**Amuc_1976 (Sel1 domain protein repeat-containing protein) in Akkermansia muciniphila**

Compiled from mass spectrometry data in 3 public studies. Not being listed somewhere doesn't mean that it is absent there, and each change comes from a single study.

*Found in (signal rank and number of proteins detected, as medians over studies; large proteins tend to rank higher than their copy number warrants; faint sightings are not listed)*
• cultured cells  rank 590 of 1100 (2 studies, 450 to 720)

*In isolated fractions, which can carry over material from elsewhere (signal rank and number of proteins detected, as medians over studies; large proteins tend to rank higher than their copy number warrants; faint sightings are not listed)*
• cultured cells, extracellular vesicles  rank 75 of 1200 (1 study)

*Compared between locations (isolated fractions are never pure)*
• secreted fractions of Akkermansia muciniphila culture medium; extracellular vesicles vs EV-free supernatant: 8.6× higher (n=3)